Zymomonas mobilis ZMO0627 Uncharacterized protein

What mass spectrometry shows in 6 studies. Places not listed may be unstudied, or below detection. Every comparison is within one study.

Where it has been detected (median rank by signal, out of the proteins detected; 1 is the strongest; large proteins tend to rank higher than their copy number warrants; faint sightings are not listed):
- cultured cells | no. 560 of 1500 (6 studies, 500 to 720)

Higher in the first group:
- oxygen exposure for 120 min vs anaerobic time zero [Zymomonas mobilis ZM4 cultures in minimal glucose medium]: 1.5× (n=3)
- cellobiose-adapted growth vs glucose growth [extracellular fraction (culture supernatant) of Zymomonas mobilis ZM4 expressing Caulobacter crescentus glycosyl hydrolase GH3]: 1.6× (n=3)
- sucrose-adapted growth vs glucose growth [extracellular fraction (culture supernatant) of Zymomonas mobilis ZM4 expressing Caulobacter crescentus glycosyl hydrolase GH3]: 1.7× (n=3)
- 25% hydrolysate vs minimal medium [Zymomonas mobilis ZM4 cultures grown anaerobically]: 1.9× (n=3)
- 50% hydrolysate vs minimal medium [Zymomonas mobilis ZM4 cultures grown anaerobically]: 2.5× (n=3)